Kdm1a Lysine-specific histone demethylase 1A in Mus musculus (entries 1 to 153 of 307)

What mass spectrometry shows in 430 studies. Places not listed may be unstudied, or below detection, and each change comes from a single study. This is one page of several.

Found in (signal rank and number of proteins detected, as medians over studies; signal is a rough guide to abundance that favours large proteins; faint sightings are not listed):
* hepatoma cells — #350 of 8600 (1 study)
* NSC-34 cells — #330 of 6300 (1 study)
* embryo head — #420 of 7400 (1 study)
* intestinal epithelial cells — #570 of 7300 (1 study)
* retinal progenitor cells — #540 of 4700 (1 study)
* subcutaneous adipose tissue — #840 of 8700 (1 study)
* visceral adipose tissue — #840 of 8700 (1 study)
* somites — #840 of 7500 (1 study)
* anterior presomitic mesoderm — #880 of 7500 (1 study)
* spermatogonia — #800 of 5900 (2 studies, 460 to 1100)
* N9 microglia — #820 of 6300 (1 study)
* spinal cord stem cell cultures — #760 of 4900 (1 study)
* blood progenitor cells — #1000 of 8300 (1 study)
* posterior presomitic mesoderm — #980 of 7400 (1 study)
* gonadal white adipocytes — #1000 of 7600 (1 study)
* preMegE bone marrow progenitors — #780 of 4200 (1 study)
* mast cells — #980 of 6600 (1 study)
* preCFU-E bone marrow progenitors — #810 of 4400 (1 study)
* neocortex — #900 of 5100 (1 study)
* gastruloids — #960 of 5000 (1 study)
* B16-F10 cells — #1200 of 7400 (1 study)
* embryo — #1000 of 5700 (1 study)
* colon epithelium (Mus musculus with Citrobacter rodentium) — #1100 of 6300 (1 study)
* orthotopic ovarian tumor — #430 of 930 (1 study)
* cortical neurons (Mus musculus with West Nile virus) — #1000 of 4800 (1 study)
* activated splenocytes — #1000 of 5000 (1 study)
* CGR8 cells — #1200 of 6000 (1 study)
* ML-1 cells — #1300 of 7000 (1 study)
* T cells — #1300 of 6800 (2 studies, 750 to 1800)
* head — #1200 of 5800 (1 study)
* small intestine — #1200 of 6000 (2 studies, 1200 to 1300)
* cortical astrocytes — #1300 of 6500 (1 study)
* muscle satellite cells — #840 of 2700 (1 study)
* KP-1 cells — #1000 of 3600 (1 study)
* Ba/F3 cells — #1200 of 4900 (3 studies, 1100 to 1300)
* lineage-negative bone marrow cells — #1100 of 4000 (1 study)
* embryonic stem cells — #1200 of 4900 (26 studies, middle half 1100 to 1800)
* MIN6 cells — #1500 of 8300 (1 study)
* MutuDC cells — #1400 of 6400 (1 study)
* spinal cord neural stem cells — #1300 of 5400 (1 study)
* jejunum — #1500 of 7600 (2 studies, 1100 to 1900)
* bone marrow inflammatory monocytes — #1400 of 6700 (1 study)
* Th2 cells — #1500 of 7200 (2 studies, 1300 to 1700)
* MEF cells — #1300 of 5100 (1 study)
* spermatocytes — #1500 of 7000 (1 study)
* KPK cells — #1100 of 3700 (1 study)
* B cells — #1400 of 6000 (3 studies, 660 to 1600)
* AML cells — #1400 of 5600 (1 study)
* Hoxb8-FL cells — #930 of 2600 (1 study)
* LLC cells — #1400 of 5500 (1 study)
* pancreatic cancer cells — #1600 of 7100 (1 study)
* Neuro-2a cells — #1500 of 6900 (3 studies, 1200 to 2300)
* blood basophils — #1100 of 3700 (1 study)
* inhibitory forebrain neurons — #1200 of 3800 (1 study)
* iKras PDAC cells — #1400 of 5100 (1 study)
* brown adipose tissue — #1400 of 5600 (6 studies, 470 to 1900)
* AML12 cells — #1500 of 5800 (2 studies, 880 to 2100)
* bone marrow pro/pre-B cells — #1300 of 4200 (1 study)
* B16 cells — #1600 of 5600 (1 study)
* leukemia stem cells — #1600 of 6100 (2 studies, 960 to 2300)
* neural retina — #1700 of 6200 (2 studies, 1600 to 1700)
* primary myoblasts — #1500 of 5000 (2 studies, 1300 to 1700)
* large intestine — #1800 of 7300 (1 study)
* neuroblastoma tumor — #1900 of 8200 (2 studies, 1700 to 2200)
* pluripotent stem cells — #1800 of 7000 (1 study)
* spleen B cells — #1700 of 5900 (2 studies, 1400 to 1900)
* lung tumor — #1500 of 5000 (2 studies, 600 to 2400)
* spinal cord macrophages — #2000 of 8400 (1 study)
* lymph node T cells — #1800 of 7000 (1 study)
* neural progenitor cells — #1500 of 4600 (2 studies, 1200 to 1800)
* bone marrow — #1900 of 7600 (2 studies, 1000 to 2800)
* ovary — #1900 of 6900 (2 studies, 1700 to 2000)
* embryonic cerebral cortex — #1800 of 6200 (2 studies, 1300 to 2200)
* ileum — #1800 of 6100 (1 study)
* spleen — #2000 of 7800 (8 studies, middle half 1700 to 2300)
* distal colon — #1800 of 6000 (1 study)
* cytotoxic T cells — #1900 of 6600 (5 studies, 1100 to 2500)
* Hoxb8 progenitor cells — #1600 of 4800 (1 study)
* thymus — #2000 of 7800 (3 studies, 1900 to 2300)
* primary neurons — #2200 of 9200 (1 study)
* glomeruli — #2300 of 9700 (1 study)
* C2C12 myotubes — #1700 of 5400 (2 studies, 430 to 3000)
* fibroblasts — #1600 of 4800 (1 study)
* intestine — #1800 of 6000 (4 studies, 1400 to 2400)
* stomach — #2100 of 7700 (3 studies, 1100 to 3200)
* CD4+ T cells — #1900 of 6600 (8 studies, middle half 1700 to 2100)
* tail tendon — #1200 of 2300 (1 study)
* hematopoietic progenitor cells — #1900 of 6600 (1 study)
* kidney tubules — #1900 of 6100 (2 studies, 1800 to 1900)
* GT1-7 cells — #1500 of 4200 (1 study)
* activated B cells — #2100 of 7800 (2 studies, 1700 to 2500)
* round spermatids — #1900 of 6100 (2 studies, 1600 to 2200)
* subcutaneous white adipose tissue — #1900 of 6100 (3 studies, 1700 to 2700)
* bone marrow neutrophils — #1600 of 4000 (3 studies, 1500 to 1900)
* alveolar type 2 cells — #1500 of 3700 (1 study)
* mIMCD-3 cells — #1800 of 5100 (2 studies, 1600 to 1900)
* pancreatic epithelial cells — #1800 of 5400 (1 study)
* proximal colon — #1900 of 5900 (1 study)
* liver endothelial cells — #1600 of 4100 (1 study)
* γδT17 cells — #2000 of 6100 (1 study)
* muscle stem cells — #2000 of 5900 (2 studies, 930 to 3000)
* liver — #2000 of 5800 (40 studies, middle half 1400 to 3300)
* BMA3.1A7 cells — #2000 of 5500 (1 study)
* preosteoclasts — #2000 of 5600 (1 study)
* kidney glomerulus — #2500 of 8800 (1 study)
* CD8+ T cells — #2200 of 6600 (13 studies, middle half 1800 to 2500)
* adipose tissue — #2200 of 6500 (1 study)
* small intestine epithelium — #1900 of 4900 (1 study)
* skin fibroblasts — #2000 of 5400 (1 study)
* neural stem cells — #1700 of 4000 (3 studies, 1200 to 1900)
* back skin — #1600 of 3600 (1 study)
* blastocyst — #2000 of 5100 (2 studies, 1500 to 2500)
* T-cell blasts — #1800 of 4100 (1 study)
* BV-2 cells — #2200 of 6100 (4 studies, 1600 to 2800)
* cardiac outflow tract — #2300 of 6200 (1 study)
* epididymal white adipose tissue — #2300 of 6200 (3 studies, 1600 to 3000)
* pancreatic islets — #2400 of 7200 (4 studies, 2100 to 3800)
* lung — #2300 of 6500 (12 studies, middle half 1900 to 2800)
* thoracic aorta — #2600 of 7900 (1 study)
* embryonic fibroblasts — #2300 of 6400 (20 studies, middle half 1900 to 2800)
* immortalized macrophages — #2100 of 4900 (1 study)
* kidney medullary cells — #1900 of 4200 (1 study)
* kidney — #2400 of 6600 (13 studies, middle half 1800 to 2800)
* dorsal root ganglion macrophages — #1300 of 1900 (1 study)
* cancer-associated fibroblasts — #2300 of 5500 (1 study)
* colon epithelial cells — #2100 of 4700 (5 studies, 1000 to 2100)
* calvaria — #2100 of 4600 (1 study)
* colon — #2900 of 8800 (3 studies, 1800 to 3200)
* paw skin — #2600 of 6900 (2 studies, 2000 to 3100)
* Hepa 1-6 cells — #2400 of 6100 (2 studies, 1700 to 3100)
* J774A.1 cells — #2400 of 5900 (1 study)
* retina — #2100 of 4500 (9 studies, middle half 1700 to 2700)
* testis — #2700 of 7200 (5 studies, 2300 to 2800)
* microglia — #2400 of 6000 (9 studies, middle half 2000 to 2900)
* podocytes — #2300 of 5500 (2 studies, 2100 to 2500)
* E0771 cells — #2400 of 6000 (1 study)
* cortical thymic epithelial cells — #1700 of 2900 (1 study)
* intestinal organoids — #2300 of 5300 (2 studies, 1700 to 3000)
* spleen T cells — #1800 of 3300 (1 study)
* C2C12 cells — #2700 of 7200 (1 study)
* bone marrow-derived macrophages — #2500 of 6200 (8 studies, middle half 1600 to 3000)
* IMG microglial cells — #2800 of 7700 (2 studies, 2700 to 2900)
* pre-B cells — #1800 of 3000 (2 studies, 1600 to 1900)
* cultured microglia — #2700 of 7000 (1 study)
* gonadal adipose tissue — #2600 of 6400 (1 study)
* cortical GFP-negative cells — #2300 of 4700 (1 study)
* nucleus pulposus — #2200 of 4300 (1 study)
* small cell lung cancer cells — #2500 of 5700 (1 study)
* glomerular endothelial cells — #2100 of 4000 (1 study)
* bEnd.3 cells — #2500 of 5300 (2 studies, 2100 to 2800)
* astrocytes — #2800 of 6800 (2 studies, 2200 to 3400)
* Y1 cells — #2000 of 3400 (1 study)
* pancreatic cancer organoids — #2400 of 5100 (1 study)